## C47E12.2 (ADP/ATP translocase) in Caenorhabditis elegans

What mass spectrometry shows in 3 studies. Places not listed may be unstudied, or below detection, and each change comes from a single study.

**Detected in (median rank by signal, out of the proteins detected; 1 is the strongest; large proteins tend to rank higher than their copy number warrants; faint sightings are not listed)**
* young adult	rank 3000 of 4900 (1 study)
* L4 larva	rank 3300 of 6000 (1 study)

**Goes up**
* adult day 12 vs adult day 2, both control RNAi [whole adult Caenorhabditis elegans worms fed E. coli HT115]: 1.5x (n=5)